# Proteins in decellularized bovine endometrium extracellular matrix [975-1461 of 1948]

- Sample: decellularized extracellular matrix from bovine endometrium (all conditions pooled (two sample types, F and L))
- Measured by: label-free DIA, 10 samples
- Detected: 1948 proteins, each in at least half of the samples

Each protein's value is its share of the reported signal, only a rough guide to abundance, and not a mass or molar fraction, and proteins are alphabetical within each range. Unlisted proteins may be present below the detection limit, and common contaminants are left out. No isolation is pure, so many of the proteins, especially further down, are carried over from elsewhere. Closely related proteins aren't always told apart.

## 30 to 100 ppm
A0A3Q1N173 (Uncharacterized protein); A0A6B9SBR3 (Ig lamda chain variable region); A0A6B9SE14 (Ig heavy chain variable region); A0A6B9SED3 (Ig lamda chain variable region); A0A6B9SF33 (Ig lamda chain variable region); AARSD1 (Alanyl-tRNA editing protein Aarsd1): annotated in: cytoplasm; ABI3 (ABI family member 3); ACADM (Medium-chain specific acyl-CoA dehydrogenase, mitochondrial): annotated in: mitochondrion; ACADVL (Very long-chain specific acyl-CoA dehydrogenase, mitochondrial): annotated in: mitochondrion; ADAMTS5 (A disintegrin and metalloproteinase with thrombospondin motifs 5); ADAMTSL5 (ADAMTS like 5); AES (AES protein); AHCY (Adenosylhomocysteinase): annotated in: cytoplasm and melanosome; AHCYL1 (Adenosylhomocysteinase); AIFM1 (Apoptosis inducing factor mitochondria associated 1); AKAP8L (A-kinase anchoring protein 8 like); ALDH9A1 (4-trimethylaminobutyraldehyde dehydrogenase): annotated in: cytoplasm and cytosol.
ANPEP (Aminopeptidase N): annotated in: cell membrane; AOX1 (Aldehyde oxidase 1): annotated in: cytoplasm; AP2M1 (AP-2 complex subunit mu): annotated in: cell membrane and membrane; AP3B1 (AP-3 complex subunit beta-1): annotated in: cytoplasmic vesicle and clathrin-coated vesicle membrane; APEH (Acylamino-acid-releasing enzyme): annotated in: cytoplasm; APMAP (Adipocyte plasma membrane-associated protein): annotated in: membrane; APOA2 (Apolipoprotein A-II): annotated in: secreted; ARHGEF17 (Rho guanine nucleotide exchange factor 17); ARMC6 (Armadillo repeat containing 6); ARPC4 (Actin-related protein 2/3 complex subunit 4): annotated in: cytoplasm and cytoskeleton; ATIC (Bifunctional purine biosynthesis protein ATIC): annotated in: cytoplasm and cytosol; ATP5PB (ATP synthase peripheral stalk subunit b, mitochondrial): annotated in: mitochondrion; ATP6V1A (V-type proton ATPase catalytic subunit A): annotated in: cytoplasm and cytosol; ATP6V1B2 (V-type proton ATPase subunit B, brain isoform): annotated in: apical cell membrane and melanosome; BCAM (Basal cell adhesion molecule): annotated in: cell membrane; BoLA (MHC class I antigen); BORCS7 (BLOC-1-related complex subunit 7): annotated in: lysosome.
BTF3 (Transcription factor BTF3); CACNA2D1 (Calcium voltage-gated channel auxiliary subunit alpha2delta 1); CBX1 (Chromobox 1); CBX3 (CBX3 protein); CCT4 (T-complex protein 1 subunit delta): annotated in: cytoplasm and melanosome; CCT6A (T-complex protein 1 subunit zeta): annotated in: cytoplasm; CCT7 (T-complex protein 1 subunit eta): annotated in: cytoplasm; CD2AP (CD2 associated protein); CD5L (CD5 molecule like); CDC5L (Cell division cycle 5-like protein): annotated in: nucleus and cytoplasm; CDH11 (Cadherin 11); CDR2L (Cerebellar deration related protein 2 like); CETN2 (Centrin-2): annotated in: cytoplasm and cytoskeleton; CHCHD3 (MICOS complex subunit MIC19): annotated in: mitochondrion and cytoplasm; CHID1 (Chitinase domain-containing protein 1): annotated in: secreted and lysosome; CHMP1A (Charged multivesicular body protein 1a); CIP29 (Cytokine induced protein 29 kDa).
CKB (Creatine kinase B-type): annotated in: cytoplasm and cytosol; CLIC1 (Chloride intracellular channel protein 1): annotated in: nucleus and cytoplasm; CLP1 (Polyribonucleotide 5'-hydroxyl-kinase Clp1): annotated in: nucleus; CNN2 (Calponin-2); CNPY2 (Canopy 2 homolog (Zebrafish)); COLGALT1 (Procollagen galactosyltransferase 1): annotated in: endoplasmic reticulum; COPS6 (COP9 signalosome complex subunit 6): annotated in: cytoplasm and nucleus; CPOX (Coproporphyrinogen oxidase); CPSF2 (Cleavage and polyadenylation specificity factor subunit 2): annotated in: nucleus; CRKL (CRK like proto-onco, adaptor protein); CSDE1 (Cold shock domain containing E1); CSK (Tyrosine-protein kinase CSK): annotated in: cytoplasm and cell membrane; CTBP1 (C-terminal binding protein 1); CTSH (Pro-cathepsin H): annotated in: lysosome; CYB5A (Cytochrome b5): annotated in: endoplasmic reticulum and microsome membrane; CYB5R3 (NADH-cytochrome b5 reductase 3): annotated in: endoplasmic reticulum and mitochondrion; DARS1 (Aspartate--tRNA ligase, cytoplasmic): annotated in: cytoplasm.
DAZAP1 (DAZ associated protein 1); DBT (Lipoamide acyltransferase component of branched-chain alpha-keto acid dehydrogenase complex, mitochondrial): annotated in: mitochondrion; DCHS1 (Dachsous cadherin-related 1); DCI (3,2-trans-enoyl-CoA isomerase, mitochondrial); DCTPP1 (dCTP pyrophosphatase 1): annotated in: cytoplasm and cytosol; DDX31 (DEAD-box helicase 31); DDX5 (DEAD box protein 5); DHFR (Dihydrofolate reductase): annotated in: mitochondrion and cytoplasm; DHRS4 (Dehydrogenase/reductase SDR family member 4): annotated in: peroxisome; DLD (Dihydrolipoyl dehydrogenase, mitochondrial): annotated in: mitochondrion and nucleus; DNM2 (Dynamin-2): annotated in: cytoplasm and cytoskeleton; DSP (Desmoplakin); ECHS1 (Enoyl-CoA hydratase, mitochondrial): annotated in: mitochondrion; EFEMP1 (EGF containing fibulin extracellular matrix protein 1); EIF2A (Eukaryotic translation initiation factor 2A); EIF4E (Eukaryotic translation initiation factor 4E): annotated in: cytoplasm and p-body; EMID1 (EMI domain containing 1).
EML1 (EMAP like 1); ENPP6 (Glycerophosphocholine choline phosphodiesterase ENPP6): annotated in: cell membrane; EPS15L1 (Epidermal growth factor receptor pathway substrate 15 like 1); ESYT1 (Extended synaptotagmin 1); ETF1 (Eukaryotic peptide chain release factor subunit 1): annotated in: cytoplasm; ETFB (Electron transfer flavoprotein subunit beta): annotated in: mitochondrion; EXOSC4 (Exosome complex component RRP41): annotated in: cytoplasm and nucleus; EXOSC6 (EXOSC6 protein); EXOSC8 (Exosome complex component RRP43): annotated in: cytoplasm and nucleus; FARSB (Phenylalanyl-tRNA synthetase beta subunit); FASN (Fatty acid synthase): annotated in: cytoplasm and melanosome; FBXW8 (F-box and WD repeat domain containing 8); FGF2 (Fibroblast growth factor 2): annotated in: secreted and nucleus; FHL5 (Four and a half LIM domains protein 5): annotated in: nucleus; FLOT1 (Flotillin-1): annotated in: cell membrane and endosome; FNBP1L (Formin-binding protein 1-like); FTH1 (Ferritin heavy chain): annotated in: cytoplasm and lysosome.
G3BP2 (G3BP stress granule assembly factor 2); GAPDHS (Glyceraldehyde-3-phosphate dehydrogenase, testis-specific): annotated in: cytoplasm; GBA1 (Lysosomal acid glucosylceramidase): annotated in: lysosome; GLG1 (Golgi apparatus protein 1); GOLGA2 (Golgin A2); GOLGA3 (Golgin A3); GOPC (Golgi associated PDZ and coiled-coil motif containing); GPX7 (Glutathione peroxidase 7): annotated in: secreted; GRIPAP1 (GRIP1 associated protein 1); GRN (Granulin); GSTP1 (Glutathione S-transferase P): annotated in: cytoplasm and mitochondrion; GTPBP1 (GTP-binding protein 1): annotated in: cytoplasm; HCFC1 (Host cell factor C1); HDGFL3 (LOC784070 protein); HMGB2 (High mobility group protein B2): annotated in: nucleus and chromosome; HNRNPAB (Heteroous nuclear ribonucleoprotein A/B); HOMER3 (Homer scaffold protein 3).
HP (Haptoglobin): annotated in: secreted and extracellular space; HPGD (15-hydroxyprostaglandin dehydrogenase [NAD(+)]): annotated in: cytoplasm; HSD17B4 (Hydroxysteroid 17-beta dehydrogenase 4); IGBP1 (IGBP1 protein); IGF2 (Insulin-like growth factor 2): annotated in: secreted; ILF3 (Interleukin enhancer binding factor 3); IMPDH1 (Inosine-5'-monophosphate dehydrogenase 1): annotated in: cytoplasm and nucleus; ISOC1 (Isochorismatase domain-containing protein 1); ITCH (E3 ubiquitin-protein ligase); KIF5B (Kinesin-like protein); KPNA6 (Importin subunit alpha-7); LAMC3 (Laminin subunit gamma 3); LAP3 (Cytosol aminopeptidase): annotated in: cytoplasm; LEMD2 (LEM domain nuclear envelope protein 2); LGALS3BP (Galectin-3-binding protein): annotated in: secreted and extracellular space; LMAN1 (LMAN1 protein); LOC516355 (Luc7-like protein).
LOC790886 (Complement factor H); MACF1 (Microtubule actin crosslinking factor 1); MAN2B1 (Lysosomal alpha-mannosidase): annotated in: lysosome; MAOB (Amine oxidase [flavin-containing] B): annotated in: mitochondrion; MAP-2 (Microtubule-associated protein); MAP1S (Microtubule-associated protein 1S): annotated in: nucleus and cytoplasm; MAPK1 (Mitogen-activated protein kinase 1): annotated in: nucleus and cytoplasm; MED11 (Mediator of RNA polymerase II transcription subunit 11): annotated in: nucleus; MESD (LRP chaperone MESD): annotated in: endoplasmic reticulum; MMP14 (Matrix metalloproteinase-14): annotated in: cell membrane and melanosome; MRC2 (Mannose receptor C type 2); MSH2 (DNA mismatch repair protein Msh2): annotated in: nucleus and chromosome; MTA1 (Metastasis associated 1); MX1 (Interferon-induced GTP-binding protein Mx1): annotated in: cytoplasm and endoplasmic reticulum; MYH14 (Myosin heavy chain 14); NANS (N-acetylneuraminate synthase); NARS (Asparagine--tRNA ligase, cytoplasmic): annotated in: cytoplasm.
NDUFA8 (NADH dehydrogenase [ubiquinone] 1 alpha subcomplex subunit 8): annotated in: mitochondrion; NDUFS8 (NADH dehydrogenase [ubiquinone] iron-sulfur protein 8, mitochondrial): annotated in: mitochondrion; NDUFV3 (Complex I-9kD); NIBAN1 (Niban apoptosis regulator 1); NIBAN2 (Niban apoptosis regulator 2); NIPSNAP3A (Nipsnap homolog 3A); NKIRAS2 (NFKB inhibitor interacting Ras-like 2); NRBP1 (Nuclear receptor binding protein 1); NRF1 (Nuclear respiratory factor 1); NUBP2 (Cytosolic Fe-S cluster assembly factor NUBP2): annotated in: nucleus and cytoplasm; NUCB1 (Nucleobindin-1): annotated in: Golgi and cytoplasm; NUP37 (Nucleoporin 37); NUP98 (Nuclear pore complex protein Nup98-Nup96); OLA1 (Obg-like ATPase 1): annotated in: cytoplasm and nucleus; OSGEP (tRNA N6-adenosine threonylcarbamoyltransferase): annotated in: cytoplasm and nucleus; PABPC4 (Polyadenylate-binding protein); PAFAH1B1 (Platelet-activating factor acetylhydrolase IB subunit beta): annotated in: cytoplasm and cytoskeleton.
PAICS (Multifunctional protein ADE2); PAK2 (Non-specific serine/threonine protein kinase); PAPLN (Papilin, proteoglycan like sulfated glycoprotein); PCOLCE (Procollagen C-endopeptidase enhancer); PDLIM1 (PDZ and LIM domain protein 1): annotated in: cytoplasm and cytoskeleton; PDXK (Pyridoxal kinase): annotated in: cytoplasm and cytosol; PDZD11 (PDZ domain-containing protein 11): annotated in: cytoplasm and cell junction; PEF1 (Penta-EF-hand domain containing 1); PEX5 (Peroxisomal targeting signal 1 receptor): annotated in: cytoplasm and cytosol; PFAS (Formylglycinamide ribonucleotide amidotransferase); PFDN5 (Prefoldin subunit 5): annotated in: nucleus; PLOD3 (Procollagen-lysine 5-dioxygenase); PNN (Pinin): annotated in: nucleus and cell junction; POLDIP2 (DNA polymerase delta interacting protein 2); POLR2A (DNA-directed RNA polymerase II subunit RPB1): annotated in: nucleus and cytoplasm; PPFIBP1 (PPFIA binding protein 1); PPIL3 (Peptidyl-prolyl cis-trans isomerase).
PPP2CA (Serine/threonine-protein phosphatase 2A catalytic subunit alpha isoform): annotated in: cytoplasm and nucleus; PPP2R2A (Serine/threonine-protein phosphatase 2A 55 kDa regulatory subunit B); PPP6C (Serine/threonine-protein phosphatase); PPT1 (Palmitoyl-protein thioesterase 1): annotated in: lysosome and secreted; PRDX5 (Peroxiredoxin-5, mitochondrial): annotated in: mitochondrion and cytoplasm; PRPF31 (Pre-mRNA-processing factor 31); PRPF4 (U4/U6 small nuclear ribonucleoprotein Prp4): annotated in: nucleus; PRPF40A (Pre-mRNA processing factor 40 homolog A); PSMB1 (Proteasome subunit beta type-1): annotated in: cytoplasm and nucleus; PSMB2 (Proteasome subunit beta type-2): annotated in: cytoplasm and nucleus; PSMB3 (Proteasome subunit beta type-3): annotated in: cytoplasm and nucleus; PSMC2 (26S proteasome regulatory subunit 7): annotated in: cytoplasm and nucleus; PSMD14 (26S proteasome regulatory subunit RPN11); PSMD2 (26S proteasome non-ATPase regulatory subunit 2); PSMD5 (26S proteasome non-ATPase regulatory subunit 5); PTGFRN (Prostaglandin F2 receptor inhibitor); PTK7 (Protein tyrosine kinase 7 (inactive)).
PYCR2 (Pyrroline-5-carboxylate reductase 2): annotated in: cytoplasm and mitochondrion; RAB11B (Ras-related protein Rab-11B): annotated in: recycling endosome membrane and cytoplasmic vesicle; RAB14 (Ras-related protein Rab-14); RAB18 (Ras-related protein Rab-18): annotated in: endoplasmic reticulum and Golgi; RAB23 (RAB23, member RAS onco family); RAB35 (RAB35 protein); RAI14 (Retinoic acid induced 14); RALB (Small monomeric GTPase); RANBP3 (RAN binding protein 3); RAP2C (Ras-related protein Rap-2c): annotated in: cytoplasm and recycling endosome membrane; RAVER1 (Ribonucleoprotein, PTB binding 1); RBCK1 (RanBP-type and C3HC4-type zinc finger-containing protein 1); RCC1 (Regulator of chromosome condensation 1); RFLNB (Refilin B); RPL13 (Large ribosomal subunit protein eL13): annotated in: cytoplasm; RPL23A (Large ribosomal subunit protein uL23): annotated in: cytoplasm and nucleus; RPL24 (Large ribosomal subunit protein eL24): annotated in: cytoplasm.
RPL4 (Large ribosomal subunit protein uL4): annotated in: cytoplasm; RPL7A (Large ribosomal subunit protein eL8): annotated in: cytoplasm; RPL8 (Large ribosomal subunit protein uL2): annotated in: cytoplasm; RPN2 (Dolichyl-diphosphooligosaccharide--protein glycosyltransferase subunit 2): annotated in: endoplasmic reticulum; RPRD1B (Regulation of nuclear pre-mRNA domain containing 1B); RPS15A (Small ribosomal subunit protein uS8): annotated in: cytoplasm and nucleus; RPS16 (Small ribosomal subunit protein uS9): annotated in: cytoplasm and nucleus; RPS18 (Small ribosomal subunit protein uS13): annotated in: cytoplasm; RPS20 (Small ribosomal subunit protein uS10): annotated in: cytoplasm; RPS23 (Small ribosomal subunit protein uS12): annotated in: cytoplasm and cytosol; RPS25 (Small ribosomal subunit protein eS25): annotated in: cytoplasm; RRAS (RAS related); RRP9 (Ribosomal RNA processing 9, U3 small nucleolar RNA binding protein); S100A14 (Protein S100-A14): annotated in: cytoplasm; SAFB2 (Scaffold attachment factor B2); SARS1 (Serine--tRNA ligase, cytoplasmic): annotated in: cytoplasm and nucleus; SCIN (Scinderin): annotated in: cytoplasm and cytoskeleton.
SCP2 (Sterol carrier protein 2): annotated in: peroxisome and cytoplasm; SCRIB (Scribble planar cell polarity protein); SDF4 (45 kDa calcium-binding protein): annotated in: Golgi; SDK1 (Sidekick cell adhesion molecule 1); SEC22B (SEC22 vesicle-trafficking protein homolog B); SEC24D (SEC24 homolog D, COPII coat complex component); SEPHS1 (Selenide, water dikinase 1): annotated in: cell membrane and nucleus; SEPTIN3 (Neuronal-specific septin-3): annotated in: cytoplasm and cytoskeleton; SERPINA3-4/SERPINA3-6/SERPINA3-3 (Serpin A3-4): annotated in: cytoplasmic vesicle and secretory vesicle; SF3A2 (Splicing factor 3A subunit 2): annotated in: nucleus; SF3B2 (SF3B2 protein); SH3GLB1 (Endophilin-B1): annotated in: cytoplasm and Golgi; SH3GLB2 (Endophilin-B2): annotated in: cytoplasm; SLC25A24 (Mitochondrial adenyl nucleotide antiporter SLC25A24): annotated in: mitochondrion; SLC25A3 (Solute carrier family 25 member 3): annotated in: mitochondrion; SLC9A3R2 (Na(+)/H(+) exchange regulatory cofactor NHE-RF); SMN1 (Survival motor neuron protein): annotated in: nucleus and gem.
SMTN (Smoothelin); SNAP29 (Synaptosomal-associated protein 29): annotated in: cytoplasm and Golgi; SNRNP40 (U5 small nuclear ribonucleoprotein 40 kDa protein): annotated in: nucleus; SNRPA (U1 small nuclear ribonucleoprotein A): annotated in: nucleus; SNRPA1 (SNRPA1 protein); SNRPC (U1 small nuclear ribonucleoprotein C): annotated in: nucleus; SNRPD1 (Small nuclear ribonucleoprotein Sm D1): annotated in: cytoplasm and cytosol; SNX1 (Sorting nexin-1): annotated in: endosome membrane and Golgi; SNX5 (Sorting nexin-5): annotated in: endosome and early endosome; SOD2 (Superoxide dismutase [Mn], mitochondrial): annotated in: mitochondrion; SORBS1 (Sorbin and SH3 domain containing 1); SPAG9 (Sperm associated antigen 9); SQOR (Sulfide quinone oxidoreductase); SQSTM1 (Sequestosome 1); SREK1 (Splicing regulatory glutamic acid and lysine rich protein 1); STOML2 (Stomatin-like protein 2, mitochondrial): annotated in: cell membrane and mitochondrion; STRAP (Serine-threonine kinase receptor-associated protein): annotated in: cytoplasm and nucleus.
STXBP1 (Syntaxin-binding protein 1): annotated in: cytoplasm and cytosol; SUCLA2 (Succinate--CoA ligase [ADP-forming] subunit beta, mitochondrial): annotated in: mitochondrion; SUCLG2 (Succinate--CoA ligase [GDP-forming] subunit beta, mitochondrial): annotated in: mitochondrion; TACC1 (Transforming acidic coiled-coil containing protein 1); TALDO1 (Transaldolase): annotated in: cytoplasm; TCERG1 (Transcription elongation regulator 1); THSD4 (Thrombospondin type 1 domain containing 4); THYN1 (Thymocyte nuclear protein 1); TIMM8A (Mitochondrial import inner membrane translocase subunit Tim8 A): annotated in: mitochondrion; TLE3 (TLE family member 3, transcriptional corepressor); TMED10 (Transmembrane emp24 domain-containing protein 10): annotated in: endoplasmic reticulum and Golgi; TN-X (Tenascin-X); TNS3 (Tensin 3); TXLNA (Taxilin alpha); UBQLN1 (Ubiquilin 1); UBTF (Upstream binding transcription factor); UGDH (UDP-glucose 6-dehydrogenase).
UPF1 (UPF1 RNA helicase and ATPase); VDAC3 (Non-selective voltage-gated ion channel VDAC3): annotated in: mitochondrion and membrane; VPS26A (Vacuolar protein sorting-associated protein 26A): annotated in: cytoplasm and endosome membrane; VPS4A (Vesicle-fusing ATPase); VPS4B (Vacuolar protein sorting-associated protein 4B): annotated in: late endosome membrane; WASF2 (Actin-binding protein WASF2): annotated in: cytoplasm and cytoskeleton; WDR12 (Ribosome biogenesis protein WDR12): annotated in: nucleus and nucleolus; WDR37 (WD repeat domain 37); WDR55 (WD repeat-containing protein 55): annotated in: nucleus and nucleolus; WDR83 (WD repeat domain 83); ZBTB20 (Zinc finger and BTB domain containing 20); ZNF428 (Zinc finger protein 428).

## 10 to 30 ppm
A0A3Q1LRT4 (Uncharacterized protein); A0A6B9SBP7 (Ig heavy chain variable region); A0A6B9SDY7 (Ig lamda chain variable region); A6QM09 (Ig-like domain-containing protein); AARS1 (Alanine--tRNA ligase); ABLIM1 (ABLIM1 protein); ACAA1 (Acetyl-CoA acyltransferase 1); ADPRS (ADP-ribosylhydrolase ARH3); AFG3L2 (Mitochondrial inner membrane m-AAA protease component AFG3L2); ALDH5A1 (Succinate-semialdehyde dehydrogenase); ALDH7A1 (Alpha-aminoadipic semialdehyde dehydrogenase); ANKFY1 (Ankyrin repeat and FYVE domain containing 1); AP3M1 (AP-3 complex subunit mu-1); ARFGAP3 (ADP-ribosylation factor GTPase-activating protein 3); ARGLU1 (Arginine and glutamate-rich protein 1); BDH2 (Dehydrogenase/reductase SDR family member 6); BLOC1S2 (Biosis of lysosomal organelles complex 1 subunit 2); BRCC3 (Lys-63-specific deubiquitinase BRCC36); BRMS1L (Breast cancer metastasis-suppressor 1-like protein); C8A (Complement C8 alpha chain); C8G (Complement C8 gamma chain); CASP7 (Caspase 7).
CBR1 (Carbonyl reductase [NADPH] 1); CCDC25 (Coiled-coil domain-containing protein 25); CDC37 (Hsp90 co-chaperone Cdc37); CDC42 (Cell division control protein 42 homolog); CGNL1 (Cingulin like 1); CLTB (Clathrin light chain B); CNBP (CCHC-type zinc finger nucleic acid binding protein); COMT (Catechol O-methyltransferase); COPB1 (Coatomer subunit beta); CPSF3 (Cleavage and polyadenylation specificity factor subunit 3); CPT2 (Carnitine O-palmitoyltransferase 2, mitochondrial); CPXM1 (CPXM1 protein); CROCC (Ciliary rootlet coiled-coil, rootletin); CSTF1 (Cleavage stimulation factor 50 kDa subunit); CTSZ (Cathepsin Z); CYC1 (Cytochrome c1, heme protein, mitochondrial); DCLK1 (DCLK1 protein); DDX23 (RNA helicase); DLAT (Dihydrolipoyllysine-residue acetyltransferase component of pyruvate dehydrogenase complex); DR1 (Down-regulator of transcription 1); DST (Uncharacterized protein); DUSP28 (Dual specificity phosphatase 28).
DYNLT3 (Dynein light chain Tctex-type 3); EHD4 (EH domain containing 4); EIF3B (Eukaryotic translation initiation factor 3 subunit B); EIF4A2 (Eukaryotic initiation factor 4A-II); ELP6 (Elongator complex protein 6); ENDOG (Endonuclease G, mitochondrial); EPRS1 (Glutamyl-prolyl-tRNA synthetase 1); EXOC1 (Exocyst complex component 1); EXOSC1 (Exosome component 1); F13B (Coagulation factor XIII B chain); FDX1 (Adrenodoxin, mitochondrial); FIP1L1 (FIP1-like 1 protein); G3N0N8 (Uncharacterized protein); GALK1 (Galactokinase); GCDH (Glutaryl-CoA dehydrogenase, mitochondrial); GIT1 (GIT ArfGAP 1); GLRX5 (GLRX5 protein); GMDS (GDP-D-mannose dehydratase); GNA11 (Guanine nucleotide-binding protein subunit alpha-11); GNPDA1 (Glucosamine-6-phosphate deaminase 1); GPD2 (Glycerol-3-phosphate dehydrogenase, mitochondrial); GPS1 (G protein pathway suppressor 1).
GRB2 (Growth factor receptor-bound protein 2); GSPT1 (GSPT1 protein); H2AZ1/H2AZ2 (Histone H2A.Z); HDAC2 (Histone deacetylase 2); IDH3B (Isocitrate dehydrogenase [NAD] subunit beta, mitochondrial); IRF2BP2 (Interferon regulatory factor 2 binding protein 2); ITGA3 (Integrin alpha-3); JUP (Junction plakoglobin); KIAA1217 (KIAA1217); KLC4 (Kinesin light chain 4); KTN1 (Kinectin 1); LAMB3 (Laminin subunit beta 3); LAMC2 (Laminin subunit gamma 2); LANCL1 (Glutathione S-transferase LANCL1); LMCD1 (LIM and cysteine-rich domains protein 1); LOC100336868 (Sushi domain-containing protein); LOC504565 (RING-type E3 ubiquitin transferase); LOC504773 (C-C motif chemokine); LOC515551 (DNA damage inducible 1 homolog 2); LRRC47 (LRRC47 protein); LTBP1 (Latent transforming growth factor beta binding protein 1); MACROD1 (ADP-ribose glycohydrolase MACROD1).
MCCC2 (3-methylcrotonyl-CoA carboxylase 2); MFGE8 (Lactadherin); MLF1 (Myeloid leukemia factor 1); MMP2 (72 kDa type IV collagenase); MPP1 (55 kDa erythrocyte membrane protein); MRE11 (Double-strand break repair protein); MTURN (Maturin); MYOF (Myoferlin); NASP (Nuclear autoantigenic sperm protein); NCBP2 (Nuclear cap-binding protein subunit 2); NOP10 (Nucleolar protein 10); NSF (Vesicle-fusing ATPase); NUCB2 (Nucleobindin 2); NUDCD2 (NudC domain containing 2); NUP88 (Nucleoporin 88); P4HA2 (Procollagen-proline 4-dioxygenase); PALM2 (Paralemmin 2); PAPSS1 (3'-phosphoadenosine 5'-phosphosulfate synthase 1); PARK7 (Parkinson disease protein 7 homolog); PDCD4 (Programmed cell death protein 4); PELO (Protein pelota homolog); PFKL (ATP-dependent 6-phosphofructokinase, liver type).
PIP4K2B (Phosphatidylinositol-5-phosphate 4-kinase type 2 beta); PLS3 (Plastin-3); POLR2F (DNA-directed RNA polymerases I, II, and III subunit RPABC2); POR (NADPH--cytochrome P450 reductase); PPL (Periplakin); PPM1H (Protein phosphatase, Mg2+/Mn2+ dependent 1H); PPP1R12B (Protein phosphatase 1 regulatory subunit); PRKAR1A (cAMP-dependent protein kinase type I-alpha regulatory subunit); PSAP (Prosaposin); PSIP1 (PC4 and SFRS1-interacting protein); PSMD13 (26S proteasome non-ATPase regulatory subunit 13); PSMD4 (26S proteasome non-ATPase regulatory subunit 4); PTK2 (Non-specific protein-tyrosine kinase); PTPN11 (Tyrosine-protein phosphatase non-receptor type); PXDN (Peroxidase); PYGB (Glycogen phosphorylase, brain form); QDPR (Dihydropteridine reductase); RAB21 (Ras-related protein Rab-21); RAB2A (RAB2A, member RAS onco family); RAB7A (Ras-related protein Rab-7a); RABEP1 (Rabaptin, RAB GTPase binding effector protein 1); RBBP5 (RB binding protein 5, histone lysine methyltransferase complex subunit).
RBMS1 (RNA-binding motif, single-stranded-interacting protein 1); RBPMS (RNA binding protein, mRNA processing factor); RHOA (Transforming protein RhoA); RNF31 (RBR-type E3 ubiquitin transferase); RPL19 (Large ribosomal subunit protein eL19); RPL21 (60S ribosomal protein L21); RPL36A (Large ribosomal subunit protein eL42); RPL5 (Large ribosomal subunit protein uL18); RPS19 (Small ribosomal subunit protein eS19); RPS24 (Small ribosomal subunit protein eS24); RPS26 (Small ribosomal subunit protein eS26); RRM1 (Ribonucleoside-diphosphate reductase); RSF1 (Remodeling and spacing factor 1); SART1 (Spliceosome associated factor 1, recruiter of U4/U6.U5 tri-snRNP); SEC23B (Protein transport protein Sec23B); SELENOH (Selenoprotein H); SERPINA1 (Alpha-1-antiproteinase); SERPING1 (Serpin family G member 1); SF3A1 (Splicing factor 3A subunit 1); SFXN3 (Sideroflexin-3); SLC25A6 (ADP/ATP translocase 3); SMU1 (WD40 repeat-containing protein SMU1).
SNRNP200 (Small nuclear ribonucleoprotein U5 subunit 200); SNX18 (Sorting nexin); SNX33 (Sorting nexin); SNX6 (Sorting nexin 6); SRRM2 (Serine/arginine repetitive matrix 2); SRSF11 (Serine and arginine rich splicing factor 11); SRSF4 (SFRS4 protein); SSRP1 (FACT complex subunit SSRP1); STAM (Signal transducing adaptor molecule); SURF4 (Surfeit locus protein 4); TAPBP (TAP binding protein); TCAF2 (TRPM8 channel-associated factor 2); TCEA1 (Transcription elongation factor A protein 1); TCOF1 (Treacle ribosome biosis factor 1); TFCP2 (Transcription factor CP2); TMED9 (Transmembrane emp24 domain-containing protein 9); TOP1 (DNA topoisomerase I); TOP2B (DNA topoisomerase 2); TP53BP1 (Tumor protein p53 binding protein 1); UBE2V1 (Ubiquitin-conjugating enzyme E2 variant 1); UFD1 (Ubiquitin recognition factor in ER associated degradation 1); UGGT1 (UDP-glucose glycoprotein glucosyltransferase 1).
UPRT (Uracil phosphoribosyltransferase homolog); USP5 (Ubiquitin carboxyl-terminal hydrolase); USP7 (Ubiquitin carboxyl-terminal hydrolase 7); VPS28 (Vacuolar protein sorting-associated protein 28 homolog); VWF (von Willebrand factor); WARS1 (Tryptophan--tRNA ligase, cytoplasmic); XPNPEP3 (X-prolyl aminopeptidase 3); XRN2 (5'-3' exoribonuclease); ZNF207 (Zinc finger protein 207); ZNF326 (DBIRD complex subunit ZNF326).